**rpl-6 – Large ribosomal subunit protein eL6, Caenorhabditis elegans**

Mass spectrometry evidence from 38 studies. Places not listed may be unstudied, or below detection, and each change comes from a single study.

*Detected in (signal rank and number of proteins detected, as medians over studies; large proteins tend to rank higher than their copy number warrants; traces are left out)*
gonad	#22 of 2500 (1 study)
embryo	#22 of 1900 (1 study)
intestine	#25 of 2100 (1 study)
L4 larva	#46 of 3800 (2 studies, 34 to 59)
larva	#48 of 3300 (1 study)
whole body	#58 of 4700 (11 studies, middle half 37 to 180)
gravid adult	#64 of 3400 (1 study)
whole organism	#76 of 3800 (7 studies, 13 to 130)
adult worm	#56 of 2100 (1 study)
whole worm	#55 of 1400 (1 study)
whole animal	#120 of 4300 (5 studies, 53 to 210)
young adult	#110 of 3000 (4 studies, 30 to 160)
germline	#58 of 720 (1 study)
dauer larva	#200 of 3100 (1 study)
whole body (Caenorhabditis elegans with Salmonella enterica)	#210 of 320 (1 study)

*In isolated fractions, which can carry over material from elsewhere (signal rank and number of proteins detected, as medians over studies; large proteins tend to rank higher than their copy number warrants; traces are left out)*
L4 larva, mitochondria	#5 of 5900 (1 study)
whole animal, polysomes	#26 of 2900 (1 study)
whole animal, insoluble fraction	#39 of 3900 (1 study)
whole-animal lysate, insoluble fraction	#96 of 2700 (1 study)
whole-animal lysate, soluble fraction	#120 of 4000 (1 study)
larva, soluble fraction	#180 of 790 (1 study)

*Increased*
L3 larvae (exiting dauer) vs dauer larvae — whole daf-2(e1370) mutant Caenorhabditis elegans larvae — 4.9x (n=3)
added Hsp16.2 vs no added chaperone — insoluble fraction of lysate from non-synchronized hsp-17 deletion Caenorhabditis elegans heated at 37 °C — 3.1x (n=4)

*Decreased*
adult day 10 vs adult day 1 — single whole adult Caenorhabditis elegans worms — 4.3x (n=10)
adult day 5 vs adult day 1 — single whole adult Caenorhabditis elegans worms — 3.2x (n=11)
added Hsp17 vs no added chaperone — soluble fraction of lysate from non-synchronized hsp-17 deletion Caenorhabditis elegans heated at 37 °C — 1.5x (n=4)
day 5 vs day 1 of adulthood, wild type — whole adult C. elegans worms — 2.4x (n=4)
day 15 vs day 1 of adulthood, wild type — whole adult C. elegans worms — 3.5x (n=4)
daf-2(e1370) vs wild type, both at day 15 of adulthood — whole adult C. elegans worms — 2.1x (n=4)
tif-1A RNAi vs control RNAi at adult day 12 — whole adult Caenorhabditis elegans worms fed E. coli HT115 — 1.7x (n=5)
adult day 12 vs adult day 2, both control RNAi — whole adult Caenorhabditis elegans worms fed E. coli HT115 — 1.7x (n=5)
metformin (100 mM) vs untreated, in wild-type worms — whole wild-type Caenorhabditis elegans worms grown on E. coli — 1.5x (n=3)

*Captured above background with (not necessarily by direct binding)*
TurboID::PRG-1 pull-down vs TurboID::PIE-1 3'UTR control — TurboID proximity-labelling pull-downs from adult Caenorhabditis elegans — 2.6x (n=3)